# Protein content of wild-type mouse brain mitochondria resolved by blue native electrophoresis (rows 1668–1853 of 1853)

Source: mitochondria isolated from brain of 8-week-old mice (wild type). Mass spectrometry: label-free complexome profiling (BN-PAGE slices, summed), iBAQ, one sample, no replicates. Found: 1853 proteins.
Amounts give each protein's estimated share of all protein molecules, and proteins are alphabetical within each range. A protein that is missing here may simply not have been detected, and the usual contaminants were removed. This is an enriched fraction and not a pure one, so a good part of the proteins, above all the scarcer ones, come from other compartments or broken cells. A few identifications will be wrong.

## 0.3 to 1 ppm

| gene | protein id | protein | usual location |
| --- | --- | --- | --- |
| Abca7 | Q91V24 | ATP-binding cassette sub-family A member 7 | cell membrane and Golgi |
| Acaca | Q5SWU9 | Acetyl-CoA carboxylase 1 | cytoplasm and cytosol |
| Adgrl3 | Q80TS3 | Adhesion G protein-coupled receptor L3 | cell membrane and postsynaptic cell membrane |
| Arl1 | P61211 | ADP-ribosylation factor-like protein 1 | Golgi and membrane |
| Atic | Q9CWJ9 | Bifunctional purine biosynthesis protein ATIC | cytoplasm and cytosol |
| Cep76 | Q0VEJ0 | Centrosomal protein of 76 kDa | cytoplasm and cytoskeleton |
| Cyp27a1 | Q9DBG1 | Sterol 26-hydroxylase, mitochondrial | mitochondrion |
| Dars1 | Q922B2 | Aspartate--tRNA ligase, cytoplasmic | cytoplasm |
| Ddb1 | Q3U1J4 | DNA damage-binding protein 1 | cytoplasm and nucleus |
| Ddx1 | Q91VR5 | ATP-dependent RNA helicase DDX1 | nucleus and cytoplasm |
| Dync1i2 | O88487 | Cytoplasmic dynein 1 intermediate chain 2 | cytoplasm and cytoskeleton |
| Ears2 | Q9CXJ1 | Nondiscriminating glutamyl-tRNA synthetase EARS2, mitochondrial | mitochondrion |
| Eml1 | Q05BC3 | Echinoderm microtubule-associated protein-like 1 | cytoplasm and perinuclear region |
| Ftl1 | P29391 | Ferritin light chain 1 | cytoplasm and cytoplasmic vesicle |
| Gabra6 | P16305 | Gamma-aminobutyric acid receptor subunit alpha-6 | postsynaptic cell membrane and cell membrane |
| Gsn | P13020 | Gelsolin | cytoplasm and cytoskeleton |
| Hnrnpu | Q8VEK3 | Heterogeneous nuclear ribonucleoprotein U | nucleus and chromosome |
| Ina | P46660 | Alpha-internexin |  |
| Itga6 | Q61739 | Integrin alpha-6 | cell membrane |
| Itgav | P43406 | Integrin alpha-V | cell membrane and cell junction |
| Itsn1 | Q9Z0R4 | Intersectin-1 | endomembrane system and synapse |
| Kcnd2 | Q9Z0V2 | A-type voltage-gated potassium channel KCND2 | cell membrane and cell projection |
| Lamtor4 | Q8CF66 | Ragulator complex protein LAMTOR4 | lysosome |
| Lgals1 | P16045 | Galectin-1 | secreted and extracellular space |
| M6pr | P24668 | Cation-dependent mannose-6-phosphate receptor | lysosome |
| Mag | P20917 | Myelin-associated glycoprotein | cell membrane and membrane raft |
| Man2c1 | Q91W89 | Alpha-mannosidase 2C1 | cytoplasm |
| Map6d1 | Q14BB9 | MAP6 domain-containing protein 1 | Golgi and cytoplasm |
| Ncstn | P57716 | Nicastrin | membrane and cytoplasmic vesicle membrane |
| Nenf | Q9CQ45 | Neudesin | secreted and extracellular space |
| Nras | P08556 | GTPase NRas | cell membrane and Golgi |
| Nsdhl | Q9R1J0 | Sterol-4-alpha-carboxylate 3-dehydrogenase, decarboxylating | endoplasmic reticulum and lipid droplet |
| Nt5c3a | Q9D020 | Cytosolic 5'-nucleotidase 3A | cytoplasm |
| Oga | Q9EQQ9 | Protein O-GlcNAcase | cytoplasm and nucleus |
| Osbpl8 | B9EJ86 | Oxysterol-binding protein-related protein 8 | endoplasmic reticulum and nucleus |
| P2ry12 | Q9CPV9 | P2Y purinoceptor 12 | cell membrane |
| Plppr2 | Q8VCY8 | Phospholipid phosphatase-related protein type 2 | membrane |
| Ppm1k | Q8BXN7 | Protein phosphatase Mn(2+)-dependent 1K | mitochondrion |
| Prmt5 | Q8CIG8 | Protein arginine N-methyltransferase 5 | cytoplasm and nucleus |
| Psmc3 | O88685 | 26S proteasome regulatory subunit 6A | cytoplasm and nucleus |
| Psmd2 | Q8VDM4 | 26S proteasome non-ATPase regulatory subunit 2 |  |
| Ptprd | Q64487 | Receptor-type tyrosine-protein phosphatase delta | membrane |
| Rab3gap2 | Q8BMG7 | Rab3 GTPase-activating protein non-catalytic subunit | cytoplasm and endoplasmic reticulum |
| Ruvbl1 | P60122 | RuvB-like 1 | nucleus and nucleoplasm |
| Sbf1 | Q6ZPE2 | Myotubularin-related protein 5 | cytoplasm and perinuclear region |
| Sel1l | Q9Z2G6 | Protein sel-1 homolog 1 | endoplasmic reticulum |
| Serpinc1 | P32261 | Antithrombin-III | secreted and extracellular space |
| Serpini1 | O35684 | Neuroserpin | secreted and cytoplasmic vesicle |
| Sgip1 | Q8VD37 | SH3-containing GRB2-like protein 3-interacting protein 1 | membrane and clathrin-coated pit |
| Slc39a10 | Q6P5F6 | Zinc transporter ZIP10 | cell membrane and apical cell membrane |
| Snta1 | Q61234 | Alpha-1-syntrophin | cell membrane and sarcolemma |
| Stxbp5 | Q8K400 | Syntaxin-binding protein 5 | cytoplasm and cell membrane |
| Tars1 | Q9D0R2 | Threonine--tRNA ligase 1, cytoplasmic | cytoplasm |
| Tbcb | Q9D1E6 | Tubulin-folding cofactor B | cytoplasm and cytoskeleton |
| Tfrc | Q62351 | Transferrin receptor protein 1 | cell membrane and melanosome |
| Vps13d | B1ART1 | Vacuolar protein sorting 13D |  |
| Vps52 | Q8C754 | Vacuolar protein sorting-associated protein 52 homolog | Golgi and endosome membrane |

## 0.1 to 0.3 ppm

| symbol | protein id | name | usual location |
| --- | --- | --- | --- |
| Abr | Q5SSL4 | Active breakpoint cluster region-related protein | cell projection and dendritic spine |
| Ace | P09470 | Angiotensin-converting enzyme | cell membrane and cytoplasm |
| Adprh | P54923 | ADP-ribosylhydrolase ARH1 |  |
| Ampd2 | Q9DBT5 | AMP deaminase 2 |  |
| Atp13a1 | Q9EPE9 | Endoplasmic reticulum transmembrane helix translocase | endoplasmic reticulum |
| C9orf72 | Q6DFW0 | Guanine nucleotide exchange factor C9orf72 homolog | nucleus and cytoplasm |
| Cldnd1 | Q9CQX5 | Claudin domain-containing protein 1 | cell junction and tight junction |
| Clic1 | Q9Z1Q5 | Chloride intracellular channel protein 1 | nucleus and cytoplasm |
| Copa | Q8CIE6 | Coatomer subunit alpha | cytoplasm and Golgi |
| Coq4 | Q8BGB8 | Ubiquinone biosynthesis protein COQ4 homolog, mitochondrial | mitochondrion |
| Ddx41 | Q91VN6 | Probable ATP-dependent RNA helicase DDX41 | nucleus and cytoplasm |
| Ddx6 | P54823 | Probable ATP-dependent RNA helicase DDX6 | cytoplasm and p-body |
| Dip2b | Q3UH60 | Disco-interacting protein 2 homolog B | cell projection and dendrite |
| Dner | Q8JZM4 | Delta and Notch-like epidermal growth factor-related receptor | cell membrane |
| Eef1d | P57776 | Elongation factor 1-delta | nucleus |
| Eif3l | Q8QZY1 | Eukaryotic translation initiation factor 3 subunit L | cytoplasm |
| Farp1 | F8VPU2 | FERM, ARHGEF and pleckstrin domain-containing protein 1 | cell membrane and synapse |
| Fbxl4 | Q8BH70 | F-box/LRR-repeat protein 4 | cytoplasm and nucleus |
| G6pdx/G6pd2 | Q00612 | Glucose-6-phosphate 1-dehydrogenase X | cytoplasm and cytosol |
| Gabra4 | Q9D6F4 | Gamma-aminobutyric acid receptor subunit alpha-4 | cell membrane and postsynaptic cell membrane |
| Gphn | Q8BUV3 | Gephyrin | postsynaptic cell membrane and cell membrane |
| Gps1 | Q99LD4 | COP9 signalosome complex subunit 1 | cytoplasm and nucleus |
| Grid1 | Q61627 | Glutamate receptor ionotropic, delta-1 | postsynaptic cell membrane |
| Grid2 | Q61625 | Glutamate receptor ionotropic, delta-2 | postsynaptic cell membrane |
| Grik2 | P39087 | Glutamate receptor ionotropic, kainate 2 | cell membrane and postsynaptic cell membrane |
| Grik3 | B1AS29 | Glutamate receptor ionotropic, kainate 3 | cell membrane and postsynaptic cell membrane |
| Gsk3b | Q9WV60 | Glycogen synthase kinase-3 beta | cytoplasm and nucleus |
| H4c1 | P62806 | Histone H4 | nucleus and chromosome |
| Hip1r | Q9JKY5 | Huntingtin-interacting protein 1-related protein | cytoplasm and perinuclear region |
| Itgb1 | P09055 | Integrin beta-1 | cell membrane and cell projection |
| Itgb8 | Q0VBD0 | Integrin beta-8 | cell membrane |
| Klc2 | O88448 | Kinesin light chain 2 | cytoplasm and cytoskeleton |
| Lman1 | Q9D0F3 | Protein ERGIC-53 | endoplasmic reticulum and Golgi |
| Lpcat4 | Q6NVG1 | Lysophospholipid acyltransferase LPCAT4 | endoplasmic reticulum |
| Map1b | P14873 | Microtubule-associated protein 1B | cytoplasm and cytoskeleton |
| Mapre2 | Q8R001 | Microtubule-associated protein RP/EB family member 2 | cytoplasm and cytoskeleton |
| Mcur1 | Q9CXD6 | Mitochondrial calcium uniporter regulator 1 | mitochondrion |
| Mpp1 | P70290 | 55 kDa erythrocyte membrane protein | cell membrane and cell projection |
| Mrpl24 | Q9CQ06 | Large ribosomal subunit protein uL24m | mitochondrion |
| Mrps12 | O35680 | Small ribosomal subunit protein uS12m | mitochondrion |
| Mrps2 | Q924T2 | Small ribosomal subunit protein uS2m | mitochondrion |
| Mrps35 | Q8BJZ4 | Small ribosomal subunit protein mS35 | mitochondrion |
| Mtcl3 | Q6NZL0 | Microtubule cross-linking factor 3 | membrane |
| Myo5a | Q99104 | Unconventional myosin-Va |  |
| Naca | P70670 | Nascent polypeptide-associated complex subunit alpha, muscle-specific form | cytoplasm and nucleus |
| Nbea | Q9EPN1 | Neurobeachin | membrane and endomembrane system |
| Ncan | P55066 | Neurocan core protein | secreted |
| Nova2/Nova1 | A0A1W2P872 | RNA-binding protein Nova-2 | nucleus |
| Nudt9 | Q8BVU5 | ADP-ribose pyrophosphatase, mitochondrial | mitochondrion |
| Pabpc1 | P29341 | Polyadenylate-binding protein 1 | cytoplasm and stress granule |
| Paox | Q8C0L6 | Peroxisomal N(1)-acetyl-spermine/spermidine oxidase | peroxisome and cytoplasm |
| Pde1a | Q61481 | Dual specificity calcium/calmodulin-dependent 3',5'-cyclic nucleotide phosphodiesterase 1A | cell projection and cilium |
| Plxna1 | P70206 | Plexin-A1 | cell membrane |
| Plxnb1 | Q8CJH3 | Plexin-B1 | cell membrane |
| Pofut2 | Q8VHI3 | GDP-fucose protein O-fucosyltransferase 2 | endoplasmic reticulum and Golgi |
| Ppm1a | P49443 | Protein phosphatase 1A | nucleus and cytoplasm |
| Ppm1h | Q3UYC0 | Protein phosphatase 1H | nucleus and cytoplasm |
| Rab27b | Q99P58 | Ras-related protein Rab-27B | membrane and late endosome |
| Rabggta | Q9JHK4 | Geranylgeranyl transferase type-2 subunit alpha |  |
| Rbbp4/Rbbp7 | Q60972 | Histone-binding protein RBBP4 | nucleus and chromosome |
| Rlbp1 | Q9Z275 | Retinaldehyde-binding protein 1 | cytoplasm |
| Rps11 | P62281 | Small ribosomal subunit protein uS17 | cytoplasm and nucleus |
| Rps3a | P97351 | Small ribosomal subunit protein eS1 | cytoplasm and nucleus |
| Ryr2 | E9Q401 | Ryanodine receptor 2 | sarcoplasmic reticulum membrane |
| Sarm1 | Q6PDS3 | NAD(+) hydrolase SARM1 | cytoplasm and cell projection |
| Scn1a | A2APX8 | Sodium channel protein type 1 subunit alpha | cell membrane |
| Scn8a | Q9WTU3 | Sodium channel protein type 8 subunit alpha | cell membrane and cell projection |
| Sec13 | Q9D1M0 | Protein SEC13 homolog | cytoplasmic vesicle and copii-coated vesicle membrane |
| Sfxn4 | Q925N1 | Sideroflexin-4 | mitochondrion |
| Smcr8 | Q3UMB5 | Guanine nucleotide exchange protein SMCR8 | cytoplasm and nucleus |
| Snx4 | Q91YJ2 | Sorting nexin-4 | early endosome and early endosome membrane |
| Srgap3 | Q812A2 | SLIT-ROBO Rho GTPase-activating protein 3 |  |
| Syne1 | Q6ZWR6 | Nesprin-1 | nucleus and cytoplasm |
| Tpp1 | O89023 | Tripeptidyl-peptidase 1 | lysosome and melanosome |
| Trappc11 | B2RXC1 | Trafficking protein particle complex subunit 11 | Golgi |
| Ube2i | P63280 | SUMO-conjugating enzyme UBC9 | nucleus and cytoplasm |
| Ube3b | Q9ES34 | Ubiquitin-protein ligase E3B | postsynaptic density |
| Uso1 | Q9Z1Z0 | General vesicular transport factor p115 | cytoplasm and cytosol |
| Vars1 | Q9Z1Q9 | Valine--tRNA ligase |  |
| Vcl | Q64727 | Vinculin | cell membrane and cell junction |
| Wars1 | P32921 | Tryptophan--tRNA ligase, cytoplasmic | cytoplasm |
| Wdr47 | Q8CGF6 | WD repeat-containing protein 47 | cytoplasm and cytoskeleton |

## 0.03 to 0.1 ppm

| gene | accession | protein | usual location |
| --- | --- | --- | --- |
| Adgrl1 | Q80TR1 | Adhesion G protein-coupled receptor L1 | cell membrane and cell projection |
| Afg3l1 | Q920A7 | Mitochondrial inner membrane m-AAA protease component AFG3L1 | mitochondrion |
| Ank1 | Q02357 | Ankyrin-1 | cytoplasm and cytoskeleton |
| Atrn | Q9WU60 | Attractin | cell membrane |
| Ccdc168 | A0A571BEV2 | Coiled-coil domain containing 168 |  |
| Cyfip1 | Q7TMB8 | Cytoplasmic FMR1-interacting protein 1 | cytoplasm and perinuclear region |
| Czib | Q8BHG2 | CXXC motif containing zinc binding protein |  |
| Eif4g1 | Q6NZJ6 | Eukaryotic translation initiation factor 4 gamma 1 | cytoplasm and nucleus |
| Epha4 | Q03137 | Ephrin type-A receptor 4 | cell membrane and cell projection |
| Erlec1 | Q8VEH8 | Endoplasmic reticulum lectin 1 | endoplasmic reticulum |
| Esyt2 | Q3TZZ7 | Extended synaptotagmin-2 | cell membrane and endoplasmic reticulum |
| Fam98b | Q80VD1 | Protein FAM98B | nucleus and cytoplasm |
| Gcsh | Q91WK5 | Glycine cleavage system H protein, mitochondrial | mitochondrion |
| Glg1 | Q61543 | Golgi apparatus protein 1 | cell membrane and Golgi |
| Jup | Q02257 | Junction plakoglobin | cell junction and adherens junction |
| Kif1a | P33173 | Kinesin-like protein KIF1A | cytoplasm and cytoskeleton |
| Lta4h | P24527 | Leukotriene A-4 hydrolase | cytoplasm |
| Mrpl50 | Q8VDT9 | Large ribosomal subunit protein mL50 | mitochondrion |
| Pin1 | Q9QUR7 | Peptidyl-prolyl cis-trans isomerase NIMA-interacting 1 | nucleus and cytoplasm |
| Psmc2 | P46471 | 26S proteasome regulatory subunit 7 | cytoplasm |
| Rab3gap1 | Q80UJ7 | Rab3 GTPase-activating protein catalytic subunit | cytoplasm and endoplasmic reticulum |
| Rabep1 | O35551 | Rab GTPase-binding effector protein 1 | cytoplasm and early endosome |
| Rpl7 | P14148 | Large ribosomal subunit protein uL30 | cytoplasm |
| Sacs | Q9JLC8 | Sacsin | cytoplasm |
| Slk | O54988 | STE20-like serine/threonine-protein kinase | cytoplasm |
| Tenm2 | Q9WTS5 | Teneurin-2 | cell membrane and presynaptic cell membrane |
| Tln2 | Q71LX4 | Talin-2 | cytoplasm and cell junction |
| Trappc12 | Q8K2L8 | Trafficking protein particle complex subunit 12 | endoplasmic reticulum and nucleus |
| Trappc5 | Q9CQA1 | Trafficking protein particle complex subunit 5 | Golgi and endoplasmic reticulum |
| Trappc8 | A0A286YCX6 | Trafficking protein particle complex 8 |  |
| Ttn | A2ASS6 | Titin | cytoplasm and nucleus |
| Vps13c | Q8BX70 | Intermembrane lipid transfer protein VPS13C | mitochondrion and lipid droplet |
| Vps53 | Q8CCB4 | Vacuolar protein sorting-associated protein 53 homolog | Golgi and endosome membrane |

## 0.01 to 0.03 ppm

| gene | accession | description | usual location |
| --- | --- | --- | --- |
| Abca6/Abca9 | Q8K441 | ATP-binding cassette sub-family A member 6 | Golgi |
| Ank3 | G5E8K5 | Ankyrin-3 | cytoplasm and cytoskeleton |
| Copb2 | O55029 | Coatomer subunit beta' | cytoplasm and cytosol |
| Csmd2 | V9GX34 | CUB and Sushi multiple domains 2 |  |
| Eif3a | P23116 | Eukaryotic translation initiation factor 3 subunit A | cytoplasm and cytoskeleton |
| Eprs1 | Q8CGC7 | Bifunctional glutamate/proline--tRNA ligase | cytoplasm and cytosol |
| Macf1 | Q9QXZ0 | Microtubule-actin cross-linking factor 1, isoforms 1/2/3/4 | cytoplasm and cytoskeleton |
| Plaa | P27612 | Phospholipase A-2-activating protein | nucleus and cytoplasm |
| Plec | Q9QXS1 | Plectin | cytoplasm and cytoskeleton |
| Septin4 | P28661 | Septin-4 | cytoplasm and cell projection |
| Sptbn2 | Q68FG2 | Spectrin beta chain |  |
| Ttll12 | Q3UDE2 | Tubulin--tyrosine ligase-like protein 12 | cytoplasm and midbody |
| Vps50 | Q8CI71 | Syndetin | recycling endosome and membrane |
| Wdfy3 | Q6VNB8 | WD repeat and FYVE domain-containing protein 3 | nucleus and cytoplasm |